## Mus musculus Importin-11 (Ipo11)

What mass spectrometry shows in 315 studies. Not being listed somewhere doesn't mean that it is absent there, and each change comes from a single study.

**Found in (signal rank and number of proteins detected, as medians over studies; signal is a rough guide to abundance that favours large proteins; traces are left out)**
• head; rank 880 of 5800 (1 study)
• somites; rank 1100 of 7500 (1 study)
• anterior presomitic mesoderm; rank 1100 of 7500 (1 study)
• NSC-34 cells; rank 1100 of 6300 (1 study)
• posterior presomitic mesoderm; rank 1200 of 7400 (1 study)
• embryo head; rank 1300 of 7400 (1 study)
• embryo; rank 1200 of 5700 (1 study)
• gastruloids; rank 1100 of 5000 (1 study)
• MH22a cells; rank 1300 of 6300 (1 study)
• Th2 cells; rank 1400 of 7200 (2 studies, 1200 to 1600)
• spinal cord neural stem cells; rank 1200 of 5400 (1 study)
• neocortex; rank 1300 of 5100 (1 study)
• spinal cord stem cell cultures; rank 1300 of 4900 (1 study)
• neural progenitor cells; rank 1300 of 4600 (2 studies)
• granulosa cells; rank 1100 of 3200 (1 study)
• pancreatic epithelial cells; rank 1500 of 5400 (1 study)
• blood progenitor cells; rank 1900 of 8300 (1 study)
• activated CD4+ T cells; rank 1400 of 4600 (2 studies)
• activated splenocytes; rank 1500 of 5000 (1 study)
• Ba/F3 cells; rank 1500 of 4900 (3 studies, 1300 to 1700)
• bEnd.3 cells; rank 1600 of 5300 (2 studies, 1200 to 1900)
• lens fiber cells; rank 1000 of 2300 (1 study)
• hepatoma cells; rank 2000 of 8600 (1 study)
• N9 microglia; rank 1800 of 6300 (1 study)
• MutuDC cells; rank 1800 of 6400 (1 study)
• neural stem cells; rank 1400 of 4000 (3 studies, 730 to 2700)
• LM3 cells; rank 1700 of 5800 (1 study)
• primary neurons; rank 2200 of 9200 (1 study)
• cytotoxic T cells; rank 1900 of 6600 (5 studies, 1300 to 3100)
• immortalized macrophages; rank 1600 of 4900 (1 study)
• back skin; rank 1400 of 3600 (1 study)
• embryonic stem cells; rank 1700 of 5000 (22 studies, middle half 1200 to 2100)
• T cells; rank 2000 of 6800 (2 studies, 1900 to 2200)
• iKras PDAC cells; rank 1800 of 5100 (1 study)
• mini-oocytes; rank 1900 of 6000 (1 study)
• reticulocytes; rank 1100 of 2000 (1 study)
• pre-B cells; rank 1400 of 3100 (1 study)
• CGR8 cells; rank 2000 of 6000 (1 study)
• activated B cells; rank 2300 of 7800 (2 studies, 1900 to 2600)
• fibroblasts; rank 2100 of 6400 (2 studies, 1500 to 2600)
• cortical astrocytes; rank 2100 of 6500 (1 study)
• activated T cells; rank 1300 of 2300 (1 study)
• Neuro-2a cells; rank 2300 of 7200 (2 studies, 940 to 3700)
• muscle satellite cells; rank 1400 of 2700 (1 study)
• retinal progenitor cells; rank 1900 of 4700 (1 study)
• colon; rank 2700 of 9400 (2 studies, 2400 to 3000)
• NIH-3T3 cells; rank 2000 of 4900 (5 studies, 1500 to 2800)
• lung adenocarcinoma cells; rank 2100 of 5500 (1 study)
• ML-1 cells; rank 2400 of 7000 (1 study)
• cardiac endothelial cells; rank 1400 of 2100 (1 study)
• embryonic fibroblasts; rank 2400 of 6400 (18 studies, middle half 1500 to 2800)
• C2C12 cells; rank 2300 of 6100 (2 studies, 1800 to 2800)
• MEF cells; rank 2100 of 5100 (1 study)
• Hoxb8-FL cells; rank 1500 of 2600 (1 study)
• forepaw; rank 1800 of 3500 (1 study)
• Th17 cells; rank 2100 of 4600 (2 studies, 1800 to 2300)
• lens; rank 1700 of 3100 (2 studies, 1600 to 1800)
• cardiac outflow tract; rank 2400 of 6200 (1 study)
• muscle stem cells; rank 2500 of 6900 (1 study)
• CLU177 cells; rank 2000 of 4100 (1 study)
• nucleus accumbens; rank 2300 of 5400 (1 study)
• AML cells; rank 2300 of 5600 (1 study)
• BV-2 cells; rank 2400 of 6200 (3 studies, 1700 to 2900)
• IMG microglial cells; rank 2700 of 7700 (2 studies, 2300 to 3100)
• γδT17 cells; rank 2500 of 6100 (1 study)
• lymph node T cells; rank 2600 of 7000 (1 study)
• CD8+ T cells; rank 2600 of 6800 (9 studies, middle half 2400 to 2700)
• B cells; rank 2600 of 6800 (2 studies, 1400 to 3900)
• B16-F10 cells; rank 2800 of 7400 (1 study)
• fetal liver HSPCs; rank 2000 of 3800 (1 study)
• cortical neurons; rank 2500 of 5800 (6 studies, 1900 to 3700)
• embryonic cerebral cortex; rank 2600 of 6200 (2 studies, 2300 to 3000)
• pancreatic cancer organoids; rank 2400 of 5100 (1 study)
• bone marrow pro/pre-B cells; rank 2200 of 4200 (1 study)
• LLC cells; rank 2500 of 5500 (1 study)
• testis; rank 2800 of 6600 (6 studies, 1400 to 7200)
• cortical cultures (Mus musculus with Human alphaherpesvirus 1); rank 2200 of 4100 (1 study)
• diaphragm; rank 2700 of 6100 (1 study)
• round spermatids; rank 2700 of 6100 (2 studies, 2600 to 2900)
• podocytes; rank 3000 of 7400 (1 study)
• hematopoietic progenitor cells; rank 2900 of 6600 (1 study)
• cortical neurons (Mus musculus with West Nile virus); rank 2500 of 4800 (1 study)
• cortical cultures; rank 2400 of 4200 (1 study)
• retina; rank 3000 of 6700 (4 studies, 1900 to 4600)
• AML12 cells; rank 2800 of 5800 (2 studies)
• NCU10K cells; rank 2200 of 3600 (1 study)
• Hoxb8 progenitor cells; rank 2600 of 4800 (1 study)
• ovary; rank 3100 of 6900 (2 studies, 2800 to 3400)
• pericytes; rank 2700 of 5000 (1 study)
• cerebral cortex; rank 3400 of 7800 (2 studies, 2800 to 4000)
• bone marrow inflammatory monocytes; rank 3100 of 6700 (1 study)
• blastocyst; rank 2700 of 5100 (2 studies, 2300 to 3100)
• colon epithelial cells; rank 3000 of 6200 (2 studies, 1500 to 4600)
• spermatocytes; rank 3300 of 7000 (1 study)
• Hepa 1-6 cells; rank 3400 of 7800 (1 study)
• cancer-associated fibroblasts; rank 2900 of 5500 (1 study)
• bone marrow-derived macrophages; rank 3100 of 6300 (5 studies, 1900 to 4000)
• RAW264.7 cells; rank 2800 of 5300 (3 studies, 2100 to 3400)
• gastric epithelial cells; rank 2600 of 4400 (1 study)
• CD4+ T cells; rank 3200 of 6600 (6 studies, 2400 to 4400)
• spleen; rank 3500 of 7800 (8 studies, middle half 3100 to 3900)
• BMA3.1A7 cells; rank 2900 of 5500 (1 study)
• preosteoclasts; rank 3000 of 5600 (1 study)
• bone marrow; rank 3500 of 7600 (2 studies, 3300 to 3600)
• subcutaneous white adipose tissue; rank 3300 of 6900 (2 studies, 2700 to 4000)
• full-grown oocytes; rank 2600 of 4200 (1 study)
• cortex; rank 3300 of 6700 (1 study)
• liver; rank 3400 of 7000 (20 studies, middle half 3000 to 4000)
• natural killer cells; rank 2800 of 4600 (2 studies, 2700 to 2800)
• calvarial osteoblasts; rank 2900 of 4800 (1 study)
• T-cell blasts; rank 2700 of 4100 (1 study)
• lung tumor; rank 3000 of 5000 (2 studies, 2500 to 3500)
• mIMCD-3 cells; rank 3000 of 5100 (2 studies, 2900 to 3100)
• microglia; rank 3400 of 6500 (6 studies, 1700 to 5900)
• thymus; rank 3700 of 7900 (2 studies, 3600 to 3900)
• midbrain; rank 3000 of 5100 (1 study)
• blood myeloid cells; rank 3300 of 6000 (1 study)
• tenocytes; rank 3300 of 6200 (1 study)
• forebrain; rank 3700 of 7600 (1 study)
• small cell lung cancer cells; rank 3200 of 5700 (1 study)
• pluripotent stem cells; rank 3600 of 7000 (1 study)
• preCFU-E bone marrow progenitors; rank 2900 of 4400 (1 study)
• hippocampus; rank 3500 of 6700 (11 studies, middle half 3300 to 3900)
• kidney medullary cells; rank 2800 of 4200 (1 study)
• immortalized bone marrow-derived macrophages; rank 3100 of 5100 (3 studies, 1800 to 3600)
• heart; rank 3400 of 6200 (4 studies, 2700 to 4700)
• adipose tissue; rank 3500 of 6500 (1 study)
• visceral adipose tissue; rank 4100 of 8700 (1 study)
• glomeruli; rank 4300 of 9700 (1 study)
• liver sinusoidal endothelial cells; rank 3600 of 6500 (1 study)
• spinal cord macrophages; rank 4000 of 8400 (1 study)
• subcutaneous adipose tissue; rank 4200 of 8700 (1 study)
• hippocampal neurons; rank 3800 of 7300 (2 studies, 3600 to 4000)
• B16 cells; rank 3300 of 5600 (1 study)
• spleen B cells; rank 3500 of 5900 (2 studies, 3200 to 3700)
• lung fibroblasts; rank 3800 of 7100 (1 study)
• J774A.1 cells; rank 3600 of 5900 (1 study)
• peritoneal mast cells; rank 3200 of 4700 (1 study)
• marginal zone B cells; rank 3300 of 4900 (1 study)
• splenic marginal zone B cells; rank 3300 of 4900 (1 study)
• brown adipose tissue; rank 3800 of 6300 (2 studies, 3000 to 4500)
• striatum; rank 4000 of 7200 (4 studies, 3000 to 4900)
• brain; rank 3800 of 6300 (18 studies, middle half 3600 to 4400)
• skin fibroblasts; rank 3600 of 5400 (1 study)
• pancreatic cancer cells; rank 4100 of 7100 (1 study)
• spermatogonia; rank 3800 of 5900 (2 studies, 2800 to 4700)
• ileum; rank 3800 of 6100 (1 study)
• neural retina; rank 3900 of 6200 (2 studies, 3700 to 4100)
• kidney; rank 4300 of 7400 (6 studies, 3000 to 5000)
• thalamus; rank 4700 of 8800 (1 study)
• prefrontal cortex; rank 3800 of 5700 (2 studies, 3400 to 4300)
• primary myoblasts; rank 3900 of 6000 (1 study)
• pancreas; rank 4500 of 7900 (1 study)
• cerebellum; rank 4200 of 6600 (3 studies, 4000 to 4600)
• MIN6 cells; rank 4700 of 8300 (1 study)
• cultured microglia; rank 4300 of 7000 (1 study)
• lung; rank 4600 of 7700 (6 studies, 3500 to 5600)
• mast cells; rank 4300 of 6600 (1 study)
• dorsal root ganglion; rank 5000 of 8800 (2 studies, 4700 to 5200)
• gonadal adipose tissue; rank 4300 of 6400 (1 study)
• femur; rank 4200 of 6200 (1 study)
• distal colon; rank 4100 of 6000 (1 study)
• proximal colon; rank 4200 of 5900 (1 study)
• peritoneal macrophages; rank 4600 of 6800 (1 study)
• gonadal white adipocytes; rank 4800 of 7600 (1 study)
• intestine; rank 5000 of 8000 (1 study)
• stomach; rank 5000 of 7700 (3 studies, 4800 to 5400)
• large intestine; rank 5000 of 7300 (1 study)
• pancreatic islets; rank 5500 of 8500 (2 studies, 5200 to 5800)

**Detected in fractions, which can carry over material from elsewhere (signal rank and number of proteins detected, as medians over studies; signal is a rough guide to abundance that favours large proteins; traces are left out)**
• neocortex, 80S ribosomes; rank 560 of 2200 (1 study)
• embryonic stem cells, nucleus; rank 960 of 4200 (1 study)
• stem cells, chromatin; rank 1200 of 4600 (1 study)
• mesothelial cells, cytosol; rank 1200 of 4200 (1 study)
• embryonic stem cells, chromatin; rank 1600 of 7900 (1 study)
• epiblast stem cells, chromatin; rank 1200 of 4000 (1 study)
• bone marrow, cytoplasm; rank 1800 of 8000 (1 study)

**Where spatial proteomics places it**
• cytoplasm; liver

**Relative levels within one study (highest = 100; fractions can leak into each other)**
• BV-2 cells 100, microglia 25, cultured microglia 18
• fractions of neural stem cells: cytosol 100, whole 50, nucleus 6
• fractions of 4T1 cells: blebbisomes 100, large extracellular vesicles 67, small extracellular vesicles 64, 2800 g pellet 28

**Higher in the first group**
• primary B cells from mouse lymph nodes, activated in culture; LPS + IL-4 stimulation vs naive: 3.5x (n=3)
• primary B cells from mouse lymph nodes; activated vs naive: 2x (n=3)
• CD19+ B cells sorted from lymph nodes of adult C57BL/6 mice; LPS and IL-4 (24 h) vs naive: 2x (n=3)
• B cells purified from lymph nodes of adult C57BL/6 mice; anti-CD40 (40 h) vs naive: 1.6x (n=3)
• B cells purified from lymph nodes of adult C57BL/6 mice; anti-CD40 + IL-4 (40 h) vs naive: 3.2x (n=3)
• B cells purified from lymph nodes of adult C57BL/6 mice; anti-IgM (40 h) vs naive: 3.4x (n=3)
• B cells purified from lymph nodes of adult C57BL/6 mice; anti-IgM + anti-CD40 (40 h) vs naive: 4x (n=3); this study has 2 more such comparisons
• blastocysts from C57BL/6J female x PWK/PhJ male mice, cultured in vitro from 8-cell embryos vs full-grown oocytes of C57BL/6J female mice; blastocyst vs full-grown oocyte: 3.1x (n=2)
• CD8+ T cells from wild-type mice; CD3/CD28 stimulation for 48 h vs not stimulated, Foxk1 knockout: 3.9x (n=4)
• mouse embryonic fibroblasts and early iPSC colonies during reprogramming with Yamanaka factors; day 3 vs day 0 of reprogramming, CYLD-deficient: 1.5x (n=3)
• oocyte-like cells (mini-oocytes) induced in culture from mouse embryonic stem cells vs fully grown oocytes collected from ovaries of mice; 4F mini-oocytes (day 21) vs in vivo fully grown oocytes: 2.7x (n=3)
• oocyte-like cells (mini-oocytes) induced in culture from mouse embryonic stem cells vs fully grown oocytes collected from ovaries of mice; 8F mini-oocytes (day 21) vs in vivo fully grown oocytes: 2.8x (n=3)
• proximal colon of mice; treated vs untreated: 1.5x (n=8)
• right ventricle of mice; Pkp2 conditional knockout vs control: 1.4x (n=5)

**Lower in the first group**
• primary B cells from mouse lymph nodes; MYCi361 vs untreated, both activated: 1.5x (n=3)
• mouse embryonic fibroblasts and early iPSC colonies during reprogramming with Yamanaka factors; CYLD-deficient vs wild-type, day 3 of reprogramming: 1.8x (n=3)
• mouse embryonic fibroblasts and early iPSC colonies during reprogramming with Yamanaka factors; CYLD-deficient vs wild-type, day 4 of reprogramming: 1.6x (n=3)
• ribosome-associated proteins enriched by RAPIDASH from mouse E14 embryonic stem cells vs ribosome-containing sucrose cushion pellet from mouse E14 embryonic stem cells; RAPIDASH eluate vs sucrose cushion pellet: 3.5x (n=3)
• mini-gut organoids grown from mouse Lgr5+ intestinal stem cells in Matrigel; differentiated enterocyte-like state (Wnt inhibition with IWP-2) vs crypt-like state (Wnt stimulation with CHIR99021): 1.9x (n=3)
• mini-gut organoids grown in Matrigel from mouse Lgr5+ intestinal stem cells; differentiated (Wnt inhibition, IWP-2) vs crypt-like (Wnt stimulation, CHIR99021): 1.9x (n=3)
• cultured primary mouse mast cells; IgE and IL-4 vs untreated: 1.6x (n=4)
• mouse embryonic fibroblast (MEF) cells; osmotic stress (sucrose 450 mosm/L, 24 h) vs control medium, both mock transfected: 1.9x (n=5)
• neocortex lysate of CD-1 mice; E15.5 vs E14: 2.3x (n=3)
• sorted blood reticulocytes of mice; Ube2h conditional knockout (Vav1-Cre) vs wild type: 1.4x (n=3)
• spleen of C57BL/6J mice; 4 weeks vs 1 week of age: 1.6x (n=10)
• splenic B cells from adult C57BL/6J mice; fluvastatin pre-treatment vs none, both LPS + IL-4 in cholesterol-free medium: 1.5x (n=4)

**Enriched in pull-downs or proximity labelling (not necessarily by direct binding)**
• immunoprecipitates from adult mouse brain lysates; anti-Gαo immunoprecipitate (GDP-treated lysate) vs control IgG immunoprecipitate: quantified only in Gαo GDP (n=3)
• Strep-Tactin pull-downs from short-term expanded primary CD4+ T cells of mice; CD5-OST pull-down vs wild-type control pull-down, anti-CD3 and anti-CD4 stimulation for 30 s: 3.1x (n=3)
• Strep-Tactin pull-downs from short-term expanded primary CD4+ T cells of mice; CD5-OST pull-down vs wild-type control pull-down, anti-CD3 and anti-CD4 stimulation for 120 s: quantified only in CD5 120 s (n=3)
• Strep-Tactin pull-downs from short-term expanded primary CD4+ T cells of mice; CD5-OST pull-down vs wild-type control pull-down, anti-CD3 and anti-CD4 stimulation for 300 s: quantified only in CD5 300 s (n=3)
• biotinylated proteins captured from hippocampal CA1 pyramidal neurons of mice; Homer1 intrabody-TurboID vs control TurboID: 6x (n=4)

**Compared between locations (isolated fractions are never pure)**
• Mus musculus; hippocampus vs cerebral cortex: 1.7x higher (n=16)
• Mus musculus nuclear extract; lung vs liver, ZT10: 1.9x lower (n=3)
• mouse neural stem cells; nucleus vs whole cell input: 8.9x lower (n=4)
• mouse neural stem cells; nucleus vs cytosol: 17x lower (n=4)
• Mus musculus T-cell blasts; TIS vs parental cell lysate: 5.5x higher (n=3)
• Mus musculus T-cell blasts; exosomes vs parental cell lysate: 2.7x higher (n=3)
• Mus musculus T-cell blasts; TIS vs parental cell lysate: 10x higher (n=3)